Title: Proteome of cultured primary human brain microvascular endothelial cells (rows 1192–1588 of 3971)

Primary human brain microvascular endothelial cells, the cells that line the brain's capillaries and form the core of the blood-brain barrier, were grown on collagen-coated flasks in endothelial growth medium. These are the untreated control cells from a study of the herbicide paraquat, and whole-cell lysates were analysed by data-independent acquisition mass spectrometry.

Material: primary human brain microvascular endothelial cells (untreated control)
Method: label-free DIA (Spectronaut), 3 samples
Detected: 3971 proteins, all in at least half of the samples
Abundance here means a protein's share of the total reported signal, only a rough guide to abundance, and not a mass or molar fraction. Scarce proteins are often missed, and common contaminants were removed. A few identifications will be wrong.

rank,gene name,protein id,protein,amount (ppm)
1192,ECM29,_AGEQLAPFLPQLVPR_.2,,82
1193,SF1,Q15637,Splicing factor 1,82
1194,HEATR1,Q9H583,HEAT repeat-containing protein 1,82
1195,PGAM5,Q96HS1,"Serine/threonine-protein phosphatase PGAM5, mitochondrial",82
1196,FAM98A,Q8NCA5,Protein FAM98A,82
1197,SYNPO,Q8N3V7,Synaptopodin,82
1198,SUN2,Q9UH99,SUN domain-containing protein 2,82
1199,SNRPD3,P62318,Small nuclear ribonucleoprotein Sm D3,82
1200,UQCRB,P14927,Cytochrome b-c1 complex subunit 7,82
1201,AP1G1,O43747,AP-1 complex subunit gamma-1,82
1202,COPS8,Q99627,COP9 signalosome complex subunit 8,82
1203,PPP2R1B,P30154,Serine/threonine-protein phosphatase 2A 65 kDa regulatory subunit A beta isoform,82
1204,INF2,Q27J81,Inverted formin-2,81
1205,REXO2,Q9Y3B8,"Oligoribonuclease, mitochondrial",81
1206,RPL24,P83731,Large ribosomal subunit protein eL24,81
1207,SEC61B,P60468,Protein transport protein Sec61 subunit beta,81
1208,FAHD1,Q6P587,"Oxaloacetate tautomerase FAHD1, mitochondrial",81
1209,NDUFA8,P51970,NADH dehydrogenase [ubiquinone] 1 alpha subcomplex subunit 8,81
1210,NSDHL,Q15738,"Sterol-4-alpha-carboxylate 3-dehydrogenase, decarboxylating",81
1211,PGM2L1,Q6PCE3,"Glucose 1,6-bisphosphate synthase",81
1212,CEP170,Q5SW79,Centrosomal protein of 170 kDa,81
1213,FLOT1,O75955,Flotillin-1,81
1214,UBE2M,P61081,NEDD8-conjugating enzyme Ubc12,81
1215,DICER1,Q9UPY3,Endoribonuclease Dicer,81
1216,ME2,P23368,"NAD-dependent malic enzyme, mitochondrial",81
1217,NPC2,P61916,NPC intracellular cholesterol transporter 2,80
1218,NCEH1,Q6PIU2,Neutral cholesterol ester hydrolase 1,80
1219,PSPC1,Q8WXF1,Paraspeckle component 1,80
1220,DEK,P35659,Protein DEK,80
1221,PNN,Q9H307,Pinin,80
1222,SUMO3,P55854,Small ubiquitin-related modifier 3,80
1223,SMARCA5,O60264,SWI/SNF-related matrix-associated actin-dependent regulator of chromatin subfamily A member 5,80
1224,EPHA2,P29317,Ephrin type-A receptor 2,80
1225,HMOX2,P30519,Heme oxygenase 2,80
1226,TCEA1,P23193,Transcription elongation factor A protein 1,80
1227,YKT6,O15498,Synaptobrevin homolog YKT6,79
1228,PFDN6,O15212,Prefoldin subunit 6,79
1229,SMU1,Q2TAY7,WD40 repeat-containing protein SMU1,79
1230,UCHL3,P15374,Ubiquitin carboxyl-terminal hydrolase isozyme L3,79
1231,MCTS1,Q9ULC4,Malignant T-cell-amplified sequence 1,79
1232,PLXND1,Q9Y4D7,Plexin-D1,79
1233,MRTO4,Q9UKD2,mRNA turnover protein 4 homolog,79
1234,SRM,P19623,Spermidine synthase,79
1235,RPS29,P62273,Small ribosomal subunit protein uS14,79
1236,EPHX1,P07099,Epoxide hydrolase 1,78
1237,POLR2A,P24928,DNA-directed RNA polymerase II subunit RPB1,78
1238,SGTA,O43765,Small glutamine-rich tetratricopeptide repeat-containing protein alpha,78
1239,EIF3M,Q7L2H7,Eukaryotic translation initiation factor 3 subunit M,78
1240,NAP1L4,Q99733,Nucleosome assembly protein 1-like 4,78
1241,PGP,A6NDG6,Glycerol-3-phosphate phosphatase,78
1242,HDGF,P51858,Hepatoma-derived growth factor,78
1243,GNPDA1,P46926,Glucosamine-6-phosphate deaminase 1,78
1244,PDIA5,Q14554,Protein disulfide-isomerase A5,78
1245,GNAS,_QADYVPSDQDLLR_.2,,78
1246,DDX23,Q9BUQ8,Probable ATP-dependent RNA helicase DDX23,77
1247,PDLIM7,Q9NR12,PDZ and LIM domain protein 7,77
1248,BAG6,P46379,Large proline-rich protein BAG6,77
1249,ARHGAP18,Q8N392,Rho GTPase-activating protein 18,77
1250,SNX2,O60749,Sorting nexin-2,77
1251,PITPNB,P48739,Phosphatidylinositol transfer protein beta isoform,77
1252,CRYZ,Q08257,Quinone oxidoreductase,77
1253,TYMS,P04818,Thymidylate synthase,77
1254,ARPP19,P56211,cAMP-regulated phosphoprotein 19,77
1255,NUDCD1,Q96RS6,NudC domain-containing protein 1,77
1256,NCKAP1,Q9Y2A7,Nck-associated protein 1,77
1257,NUMA1,Q14980,Nuclear mitotic apparatus protein 1,77
1258,MMS19,Q96T76,MMS19 nucleotide excision repair protein homolog,77
1259,UCHL5,Q9Y5K5,Ubiquitin carboxyl-terminal hydrolase isozyme L5,77
1260,RPA1,P27694,Replication protein A 70 kDa DNA-binding subunit,76
1261,GMPPB,Q9Y5P6,Mannose-1-phosphate guanylyltransferase catalytic subunit beta,76
1262,ADRM1,Q16186,Proteasomal ubiquitin receptor ADRM1,76
1263,PABPC4,Q13310,Polyadenylate-binding protein 4,76
1264,RPL21,P46778,Large ribosomal subunit protein eL21,76
1265,SPTLC2,O15270,Serine palmitoyltransferase 2,76
1266,UFL1,O94874,E3 UFM1-protein ligase 1,76
1267,PFN2,P35080,Profilin-2,76
1268,RAB18,Q9NP72,Ras-related protein Rab-18,76
1269,ARHGAP17,Q68EM7,Rho GTPase-activating protein 17,75
1270,LSM2,Q9Y333,U6 snRNA-associated Sm-like protein LSm2,75
1271,CD44,P16070,CD44 antigen,75
1272,SLC1A5,Q15758,Neutral amino acid transporter B(0),75
1273,NMT1,P30419,Glycylpeptide N-tetradecanoyltransferase 1,75
1274,VAPB,O95292,Vesicle-associated membrane protein-associated protein B/C,75
1275,NUP214,P35658,Nuclear pore complex protein Nup214,75
1276,DIAPH1,O60610,Protein diaphanous homolog 1,75
1277,GPX8,Q8TED1,Probable glutathione peroxidase 8,75
1278,AQR,O60306,RNA helicase aquarius,74
1279,RBM14,Q96PK6,RNA-binding protein 14,74
1280,TM9SF4,Q92544,Transmembrane 9 superfamily member 4,74
1281,RCN2,Q14257,Reticulocalbin-2,74
1282,FKBP5,Q13451,Peptidyl-prolyl cis-trans isomerase FKBP5,74
1283,SF3A3,Q12874,Splicing factor 3A subunit 3,74
1284,PTPN11,Q06124,Tyrosine-protein phosphatase non-receptor type 11,74
1285,SAE1,Q9UBE0,SUMO-activating enzyme subunit 1,73
1286,SUCLG2,Q96I99,"Succinate--CoA ligase [GDP-forming] subunit beta, mitochondrial",73
1287,ESYT2,A0FGR8,Extended synaptotagmin-2,73
1288,GPX4,P36969,Phospholipid hydroperoxide glutathione peroxidase GPX4,73
1289,GTPBP4,Q9BZE4,GTP-binding protein 4,73
1290,GADD45GIP1,Q8TAE8,Large ribosomal subunit protein mL64,73
1291,CNP,P09543,"2',3'-cyclic-nucleotide 3'-phosphodiesterase",73
1292,GEMIN5,Q8TEQ6,Gem-associated protein 5,73
1293,PHLDB2,Q86SQ0,Pleckstrin homology-like domain family B member 2,73
1294,XPO5,Q9HAV4,Exportin-5,73
1295,NOP58,Q9Y2X3,Nucleolar protein 58,72
1296,CPNE2,Q96FN4,Copine-2,72
1297,ILK,Q13418,Scaffold protein ILK,72
1298,U2SURP,O15042,U2 snRNP-associated SURP motif-containing protein,72
1299,ERAP2,Q6P179,Endoplasmic reticulum aminopeptidase 2,72
1300,PPP1R7,Q15435,Protein phosphatase 1 regulatory subunit 7,72
1301,S100A16,Q96FQ6,Protein S100-A16,72
1302,DNAJC10,Q8IXB1,DnaJ homolog subfamily C member 10,72
1303,ACAD9,Q9H845,"Complex I assembly factor ACAD9, mitochondrial",72
1304,PTK2,Q05397,Focal adhesion kinase 1,72
1305,CHORDC1,Q9UHD1,Cysteine and histidine-rich domain-containing protein 1,72
1306,DHX30,Q7L2E3,ATP-dependent RNA helicase DHX30,72
1307,UBTF,P17480,Nucleolar transcription factor 1,71
1308,PDCD5,O14737,Programmed cell death protein 5,71
1309,HCLS1,P14317,Hematopoietic lineage cell-specific protein,71
1310,MYO1B,O43795,Unconventional myosin-Ib,71
1311,PAPSS1,O43252,Bifunctional 3'-phosphoadenosine 5'-phosphosulfate synthase 1,71
1312,AKR7A2,O43488,Aflatoxin B1 aldehyde reductase member 2,71
1313,PWP1,Q13610,Periodic tryptophan protein 1 homolog,71
1314,ANLN,Q9NQW6,Anillin,71
1315,C21orf33,_NVLTESAR_.2,,71
1316,AIMP2,Q13155,Aminoacyl tRNA synthase complex-interacting multifunctional protein 2,71
1317,DRG1,Q9Y295,Developmentally-regulated GTP-binding protein 1,71
1318,ACIN1,Q9UKV3,Apoptotic chromatin condensation inducer in the nucleus,71
1319,TBCD,Q9BTW9,Tubulin-specific chaperone D,70
1320,CPSF1,Q10570,Cleavage and polyadenylation specificity factor subunit 1,70
1321,ATP11B,Q9Y2G3,Phospholipid-transporting ATPase IF,70
1322,SAP18,O00422,Histone deacetylase complex subunit SAP18,70
1323,PGRMC1,O00264,Membrane-associated progesterone receptor component 1,70
1324,DNAJC13,O75165,DnaJ homolog subfamily C member 13,70
1325,NDUFA9,Q16795,"NADH dehydrogenase [ubiquinone] 1 alpha subcomplex subunit 9, mitochondrial",70
1326,CLIP1,P30622,CAP-Gly domain-containing linker protein 1,70
1327,SRSF11,Q05519,Serine/arginine-rich splicing factor 11,70
1328,ACSL4,O60488,Long-chain-fatty-acid--CoA ligase 4,70
1329,DAP3,P51398,Small ribosomal subunit protein mS29,69
1330,NUP88,Q99567,Nuclear pore complex protein Nup88,69
1331,PPP5C,P53041,Serine/threonine-protein phosphatase 5,69
1332,LSM7,Q9UK45,U6 snRNA-associated Sm-like protein LSm7,69
1333,PON2,Q15165,Serum paraoxonase/arylesterase 2,69
1334,SNRNP40,Q96DI7,U5 small nuclear ribonucleoprotein 40 kDa protein,69
1335,NUP133,Q8WUM0,Nuclear pore complex protein Nup133,68
1336,CTSC,P53634,Dipeptidyl peptidase 1,68
1337,RPL29,P47914,Large ribosomal subunit protein eL29,68
1338,PYCR1,P32322,"Pyrroline-5-carboxylate reductase 1, mitochondrial",68
1339,OSBP,P22059,Oxysterol-binding protein 1,68
1340,FNDC3B,Q53EP0,Fibronectin type III domain-containing protein 3B,68
1341,CCDC22,O60826,Coiled-coil domain-containing protein 22,68
1342,PARVA,Q9NVD7,Alpha-parvin,68
1343,BCLAF1,Q9NYF8,Bcl-2-associated transcription factor 1,68
1344,PSME2,Q9UL46,Proteasome activator complex subunit 2,68
1345,HOMER3,Q9NSC5,Homer protein homolog 3,68
1346,TMEM33,P57088,Transmembrane protein 33,68
1347,NID1,P14543,Nidogen-1,67
1348,ZNF428,Q96B54,Zinc finger protein 428,67
1349,THOP1,P52888,Thimet oligopeptidase,67
1350,NXN,Q6DKJ4,Nucleoredoxin,67
1351,MTDH,Q86UE4,Protein LYRIC,67
1352,RABL3,Q5HYI8,Rab-like protein 3,67
1353,MYO5A,Q9Y4I1,Unconventional myosin-Va,67
1354,HEBP1,Q9NRV9,Heme-binding protein 1,67
1355,RDH11,Q8TC12,Retinol dehydrogenase 11,67
1356,NIT2,Q9NQR4,Omega-amidase NIT2,67
1357,EPB41L2,O43491,Band 4.1-like protein 2,67
1358,SLC25A4,P12235,ADP/ATP translocase 1,67
1359,NUCB2,P80303,Nucleobindin-2,67
1360,DCPS,Q96C86,m7GpppX diphosphatase,67
1361,HOOK3,Q86VS8,Protein Hook homolog 3,66
1362,CDC42BPB,Q9Y5S2,Serine/threonine-protein kinase MRCK beta,66
1363,PNPT1,Q8TCS8,"Polyribonucleotide nucleotidyltransferase 1, mitochondrial",66
1364,FKBP8,Q14318,Peptidyl-prolyl cis-trans isomerase FKBP8,66
1365,DAB2,P98082,Disabled homolog 2,66
1366,ATL3,Q6DD88,Atlastin-3,66
1367,ARPC5,O15511,Actin-related protein 2/3 complex subunit 5,66
1368,YIPF4,Q9BSR8,Protein YIPF4,65
1369,TFG,Q92734,Protein TFG,65
1370,SYNGR2,O43760,Synaptogyrin-2,65
1371,ASPH,Q12797,Aspartyl/asparaginyl beta-hydroxylase,65
1372,DNAJA2,O60884,DnaJ homolog subfamily A member 2,65
1373,G3BP2,Q9UN86,Ras GTPase-activating protein-binding protein 2,64
1374,NRP2,O60462,Neuropilin-2,64
1375,NUP107,P57740,Nuclear pore complex protein Nup107,64
1376,STT3B,Q8TCJ2,Dolichyl-diphosphooligosaccharide--protein glycosyltransferase subunit STT3B,64
1377,NR2F2,P24468,COUP transcription factor 2,64
1378,SRRM1,Q8IYB3,Serine/arginine repetitive matrix protein 1,64
1379,JUP,P14923,Junction plakoglobin,64
1380,SLK,Q9H2G2,STE20-like serine/threonine-protein kinase,64
1381,DNAJA1,P31689,DnaJ homolog subfamily A member 1,63
1382,SQSTM1,Q13501,Sequestosome-1,63
1383,FXR1,P51114,RNA-binding protein FXR1,63
1384,HCFC1,P51610,Host cell factor 1,63
1385,ECH1,Q13011,"Delta(3,5)-Delta(2,4)-dienoyl-CoA isomerase, mitochondrial",63
1386,LPCAT1,Q8NF37,Lysophosphatidylcholine acyltransferase 1,63
1387,IGFBP2,P18065,Insulin-like growth factor-binding protein 2,63
1388,TIPRL,O75663,TIP41-like protein,63
1389,PPP3CA,Q08209,Protein phosphatase 3 catalytic subunit alpha,63
1390,PAFAH1B2,P68402,Platelet-activating factor acetylhydrolase IB subunit alpha2,63
1391,LPCAT2,Q7L5N7,Lysophosphatidylcholine acyltransferase 2,63
1392,AFG3L2,Q9Y4W6,Mitochondrial inner membrane m-AAA protease component AFG3L2,63
1393,ATP5J2,_DFSPSGIFGAFQR_.2,,63
1394,XRN2,Q9H0D6,5'-3' exoribonuclease 2,63
1395,EPHB4,P54760,Ephrin type-B receptor 4,63
1396,BOP1,Q14137,Ribosome biogenesis protein BOP1,63
1397,DPP7,Q9UHL4,Dipeptidyl peptidase 2,63
1398,KLC4,Q9NSK0,Kinesin light chain 4,63
1399,PGM3,O95394,Phosphoacetylglucosamine mutase,63
1400,OPA1,O60313,"Dynamin-like GTPase OPA1, mitochondrial",63
1401,SMTN,P53814,Smoothelin,63
1402,SMC2,O95347,Structural maintenance of chromosomes protein 2,62
1403,SPCS2,Q15005,Signal peptidase complex subunit 2,62
1404,GBF1,Q92538,Golgi-specific brefeldin A-resistance guanine nucleotide exchange factor 1,62
1405,AIP,O00170,AH receptor-interacting protein,62
1406,AAK1,Q2M2I8,AP2-associated protein kinase 1,62
1407,NUTF2,P61970,Nuclear transport factor 2,62
1408,SPG20,_AEEENEFQIPGR_.2,,62
1409,CPSF7,Q8N684,Cleavage and polyadenylation specificity factor subunit 7,62
1410,PSMD14,O00487,26S proteasome non-ATPase regulatory subunit 14,62
1411,DPM1,O60762,Dolichol-phosphate mannosyltransferase subunit 1,62
1412,SNX5,Q9Y5X3,Sorting nexin-5,62
1413,USP10,Q14694,Ubiquitin carboxyl-terminal hydrolase 10,62
1414,HPRT1,P00492,Hypoxanthine-guanine phosphoribosyltransferase,62
1415,CHD4,Q14839,Chromodomain-helicase-DNA-binding protein 4,62
1416,HECTD4,Q9Y4D8,Probable E3 ubiquitin-protein ligase HECTD4,62
1417,POLR2B,P30876,DNA-directed RNA polymerase II subunit RPB2,62
1418,P4HA1,P13674,Prolyl 4-hydroxylase subunit alpha-1,62
1419,OPTN,Q96CV9,Optineurin,62
1420,GGCT,O75223,Gamma-glutamylcyclotransferase,62
1421,CCDC124,Q96CT7,Coiled-coil domain-containing protein 124,62
1422,NUDT4,Q9NZJ9,Diphosphoinositol polyphosphate phosphohydrolase 2,62
1423,PPP1R18,Q6NYC8,Phostensin,61
1424,TSTA3,_DADLTDTAQTR_.2,,61
1425,MGST2,Q99735,Microsomal glutathione S-transferase 2,61
1426,P3H3,Q8IVL6,Prolyl 3-hydroxylase 3,61
1427,ZNF207,O43670,BUB3-interacting and GLEBS motif-containing protein ZNF207,61
1428,WDR18,Q9BV38,WD repeat-containing protein 18,61
1429,NRAS,P01111,GTPase NRas,61
1430,SNRPA,P09012,U1 small nuclear ribonucleoprotein A,61
1431,UBE2V2,Q15819,Ubiquitin-conjugating enzyme E2 variant 2,61
1432,MAP1LC3A,Q9H492,Microtubule-associated protein 1 light chain 3 alpha,61
1433,ZPR1,O75312,Zinc finger protein ZPR1,61
1434,AHCYL2,Q96HN2,Adenosylhomocysteinase 3,61
1435,DFFA,O00273,DNA fragmentation factor subunit alpha,61
1436,NLN,Q9BYT8,"Neurolysin, mitochondrial",60
1437,ATP5F1,_LAQLEEAK_.2,,60
1438,CDK5RAP3,Q96JB5,CDK5 regulatory subunit-associated protein 3,60
1439,ARFGAP1,Q8N6T3,ADP-ribosylation factor GTPase-activating protein 1,60
1440,MSH2,P43246,DNA mismatch repair protein Msh2,60
1441,HSPA4L,O95757,Heat shock 70 kDa protein 4L,60
1442,ZCCHC8,Q6NZY4,Zinc finger CCHC domain-containing protein 8,60
1443,ADAM10,O14672,Disintegrin and metalloproteinase domain-containing protein 10,60
1444,CD109,Q6YHK3,CD109 antigen,60
1445,RAB32,Q13637,Ras-related protein Rab-32,60
1446,UBXN4,Q92575,UBX domain-containing protein 4,60
1447,NUP160,Q12769,Nuclear pore complex protein Nup160,60
1448,ELAC2,Q9BQ52,Zinc phosphodiesterase ELAC protein 2,60
1449,NUP153,P49790,Nuclear pore complex protein Nup153,60
1450,ARPC5L,Q9BPX5,Actin-related protein 2/3 complex subunit 5-like protein,60
1451,ILVBL,A1L0T0,2-hydroxyacyl-CoA lyase 2,60
1452,PPT1,P50897,Palmitoyl-protein thioesterase 1,60
1453,SQOR,Q9Y6N5,"Sulfide:quinone oxidoreductase, mitochondrial",60
1454,DNAJC8,O75937,DnaJ homolog subfamily C member 8,59
1455,NUP37,Q8NFH4,Nucleoporin Nup37,59
1456,SAMHD1,Q9Y3Z3,Deoxynucleoside triphosphate triphosphohydrolase SAMHD1,59
1457,SNCA,P37840,Alpha-synuclein,59
1458,ARL2,P36404,ADP-ribosylation factor-like protein 2,59
1459,PGRMC2,O15173,Membrane-associated progesterone receptor component 2,59
1460,LETM1,O95202,Mitochondrial proton/calcium exchanger protein,59
1461,SP100,P23497,Nuclear autoantigen Sp-100,59
1462,PES1,O00541,Pescadillo homolog,59
1463,SCFD1,Q8WVM8,Sec1 family domain-containing protein 1,59
1464,HIP1R,O75146,Huntingtin-interacting protein 1-related protein,59
1465,SLC30A7,Q8NEW0,Zinc transporter 7,59
1466,ALDH1B1,P30837,"Aldehyde dehydrogenase X, mitochondrial",59
1467,OXCT1,P55809,"Succinyl-CoA:3-ketoacid coenzyme A transferase 1, mitochondrial",59
1468,TROVE2,_TRDELEVIHLIEEHR_.4,,59
1469,TFRC,P02786,Transferrin receptor protein 1,58
1470,EXOC7,Q9UPT5,Exocyst complex component 7,58
1471,PRKAR2B,P31323,cAMP-dependent protein kinase type II-beta regulatory subunit,58
1472,ATP1B3,P54709,Sodium/potassium-transporting ATPase subunit beta-3,58
1473,ADAM9,Q13443,Disintegrin and metalloproteinase domain-containing protein 9,58
1474,TP53I3,Q53FA7,Quinone oxidoreductase PIG3,58
1475,LAMTOR1,Q6IAA8,Ragulator complex protein LAMTOR1,58
1476,TMTC3,Q6ZXV5,Protein O-mannosyl-transferase TMTC3,58
1477,GALNT1,Q10472,Polypeptide N-acetylgalactosaminyltransferase 1,58
1478,CAPG,P40121,Macrophage-capping protein,58
1479,SUMF2,Q8NBJ7,Inactive C-alpha-formylglycine-generating enzyme 2,57
1480,EML1,O00423,Echinoderm microtubule-associated protein-like 1,57
1481,RPL22L1,Q6P5R6,Ribosomal protein eL22-like,57
1482,GALNT2,Q10471,Polypeptide N-acetylgalactosaminyltransferase 2,57
1483,AMPD2,Q01433,AMP deaminase 2,57
1484,CBFB,Q13951,Core-binding factor subunit beta,57
1485,PTPN12,Q05209,Tyrosine-protein phosphatase non-receptor type 12,57
1486,PCYOX1,Q9UHG3,Prenylcysteine oxidase 1,57
1487,DHCR7,Q9UBM7,7-dehydrocholesterol reductase,57
1488,TBC1D15,Q8TC07,TBC1 domain family member 15,57
1489,GSS,P48637,Glutathione synthetase,57
1490,MRPL37,Q9BZE1,Large ribosomal subunit protein mL37,57
1491,ANKFY1,Q9P2R3,Rabankyrin-5,57
1492,GBP1,P32455,Guanylate-binding protein 1,56
1493,CSK,P41240,Tyrosine-protein kinase CSK,56
1494,GIT1,Q9Y2X7,ARF GTPase-activating protein GIT1,56
1495,ATP6V0D1,P61421,V-type proton ATPase subunit d 1,56
1496,NPLOC4,Q8TAT6,Nuclear protein localization protein 4 homolog,56
1497,CAT,P04040,Catalase,56
1498,LRRFIP1,Q32MZ4,Leucine-rich repeat flightless-interacting protein 1,56
1499,PRKRA,O75569,Interferon-inducible double-stranded RNA-dependent protein kinase activator A,56
1500,ACP2,P11117,Lysosomal acid phosphatase,56
1501,C12orf10,_LPLPEPWR_.2,,56
1502,TRAPPC3,O43617,Trafficking protein particle complex subunit 3,56
1503,PDS5A,Q29RF7,Sister chromatid cohesion protein PDS5 homolog A,55
1504,LXN,Q9BS40,Latexin,55
1505,CASP3,P42574,Caspase-3,55
1506,TRAPPC5,Q8IUR0,Trafficking protein particle complex subunit 5,55
1507,P4HA2,O15460,Prolyl 4-hydroxylase subunit alpha-2,55
1508,ARHGAP29,Q52LW3,Rho GTPase-activating protein 29,55
1509,POLD1,P28340,DNA polymerase delta catalytic subunit,55
1510,RBM12,Q9NTZ6,RNA-binding protein 12,55
1511,CTBP2,P56545,C-terminal-binding protein 2,55
1512,PRPF4,O43172,U4/U6 small nuclear ribonucleoprotein Prp4,55
1513,POLR2C,P19387,DNA-directed RNA polymerase II subunit RPB3,55
1514,PICALM,Q13492,Phosphatidylinositol-binding clathrin assembly protein,55
1515,ATP2B4,P23634,Plasma membrane calcium-transporting ATPase 4,55
1516,DUSP3,P51452,Dual specificity protein phosphatase 3,55
1517,BRK1,Q8WUW1,Protein BRICK1,55
1518,DNMT1,P26358,DNA (cytosine-5)-methyltransferase 1,55
1519,SMARCC2,Q8TAQ2,SWI/SNF complex subunit SMARCC2,54
1520,DCTN3,O75935,Dynactin subunit 3,54
1521,IMPA1,P29218,Inositol monophosphatase 1,54
1522,EIF1,P41567,Eukaryotic translation initiation factor 1,54
1523,SORD,Q00796,Sorbitol dehydrogenase,54
1524,HM13,Q8TCT9,Signal peptide peptidase,54
1525,NRDC,O43847,Nardilysin,54
1526,DHCR24,Q15392,Delta(24)-sterol reductase,54
1527,ARFGEF1,Q9Y6D6,Brefeldin A-inhibited guanine nucleotide-exchange protein 1,54
1528,CHCHD3,Q9NX63,MICOS complex subunit MIC19,53
1529,COPS7A,Q9UBW8,COP9 signalosome complex subunit 7a,53
1530,DR1,Q01658,Protein Dr1,53
1531,ASL,P04424,Argininosuccinate lyase,53
1532,MGST1,P10620,Microsomal glutathione S-transferase 1,53
1533,NME3,Q13232,Nucleoside diphosphate kinase 3,53
1534,SCAMP2,O15127,Secretory carrier-associated membrane protein 2,53
1535,PPP1R14B,Q96C90,Protein phosphatase 1 regulatory subunit 14B,53
1536,UFC1,Q9Y3C8,Ubiquitin-fold modifier-conjugating enzyme 1,53
1537,SEC16A,O15027,Protein transport protein Sec16A,53
1538,NFKB1,P19838,Nuclear factor NF-kappa-B p105 subunit,52
1539,ERLIN2,O94905,Erlin-2,52
1540,EDF1,O60869,Endothelial differentiation-related factor 1,52
1541,VPS13C,Q709C8,Intermembrane lipid transfer protein VPS13C,52
1542,UBE2I,P63279,SUMO-conjugating enzyme UBC9,52
1543,ADD1,P35611,Alpha-adducin,52
1544,NDUFB9,Q9Y6M9,NADH dehydrogenase [ubiquinone] 1 beta subcomplex subunit 9,52
1545,SUCLA2,Q9P2R7,"Succinate--CoA ligase [ADP-forming] subunit beta, mitochondrial",52
1546,GALK2,Q01415,N-acetylgalactosamine kinase,52
1547,PMM2,O15305,Phosphomannomutase 2,52
1548,RPL37A,P61513,Large ribosomal subunit protein eL43,52
1549,SRPRA,P08240,Signal recognition particle receptor subunit alpha,52
1550,ICAM1,P05362,Intercellular adhesion molecule 1,52
1551,FHOD1,Q9Y613,FH1/FH2 domain-containing protein 1,52
1552,PACSIN2,Q9UNF0,Protein kinase C and casein kinase substrate in neurons protein 2,51
1553,DUSP23,Q9BVJ7,Dual specificity protein phosphatase 23,51
1554,CTR9,Q6PD62,RNA polymerase-associated protein CTR9 homolog,51
1555,SAMM50,Q9Y512,Sorting and assembly machinery component 50 homolog,51
1556,UTP20,O75691,Small subunit processome component 20 homolog,51
1557,TXNDC12,O95881,Thioredoxin domain-containing protein 12,51
1558,SNAP23,O00161,Synaptosomal-associated protein 23,51
1559,FIS1,Q9Y3D6,Mitochondrial fission 1 protein,51
1560,FAM96B,_EIFDLIR_.2,,51
1561,SLC16A1,P53985,Monocarboxylate transporter 1,51
1562,LRRFIP2,Q9Y608,Leucine-rich repeat flightless-interacting protein 2,51
1563,MAP1S,Q66K74,Microtubule-associated protein 1S,51
1564,NRBP1,Q9UHY1,Nuclear receptor-binding protein,51
1565,TAX1BP3,O14907,Tax1-binding protein 3,51
1566,RRP9,O43818,U3 small nucleolar RNA-interacting protein 2,51
1567,AARSD1,Q9BTE6,Alanyl-tRNA editing protein Aarsd1,50
1568,LOXL2,Q9Y4K0,Lysyl oxidase homolog 2,50
1569,H6PD,O95479,GDH/6PGL endoplasmic bifunctional protein,50
1570,NME1,P15531,Nucleoside diphosphate kinase A,50
1571,RIPOR1,Q6ZS17,Rho family-interacting cell polarization regulator 1,50
1572,DNAJC7,Q99615,DnaJ homolog subfamily C member 7,50
1573,EIF4E,P06730,Eukaryotic translation initiation factor 4E,50
1574,WFS1,O76024,Wolframin,50
1575,LGALS3,P17931,Galectin-3,50
1576,LEMD2,Q8NC56,LEM domain-containing protein 2,50
1577,CDC5L,Q99459,Cell division cycle 5-like protein,50
1578,CHMP2A,O43633,Charged multivesicular body protein 2a,50
1579,IPO9,Q96P70,Importin-9,50
1580,RRAS2,P62070,Ras-related protein R-Ras2,50
1581,SEC23B,Q15437,Protein transport protein Sec23B,50
1582,SVIL,O95425,Supervillin,50
1583,SNX12,Q9UMY4,Sorting nexin-12,50
1584,DNAJC9,Q8WXX5,DnaJ homolog subfamily C member 9,50
1585,GOLGB1,Q14789,Golgin subfamily B member 1,50
1586,EPS15L1,Q9UBC2,Epidermal growth factor receptor substrate 15-like 1,50
1587,CAMK2D,Q13557,Calcium/calmodulin-dependent protein kinase type II subunit delta,50
1588,RPL32,P62910,Large ribosomal subunit protein eL32,50